LOC100809212 Tubulin--tyrosine ligase-like protein 12 SET-like domain-containing protein in Glycine max [I1MHF8]

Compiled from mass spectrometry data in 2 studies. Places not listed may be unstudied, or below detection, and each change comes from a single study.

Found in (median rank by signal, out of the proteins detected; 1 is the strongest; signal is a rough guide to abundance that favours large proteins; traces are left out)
  root  rank 2800 of 5500 (1 study)
  seed  rank 2400 of 3500 (1 study)

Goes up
  roots including hypocotyl of 4-day-old soybean seedlings, cultivar Enrei; flooding (2 days) vs non-flooded, in wild type: 1.6x (n=3)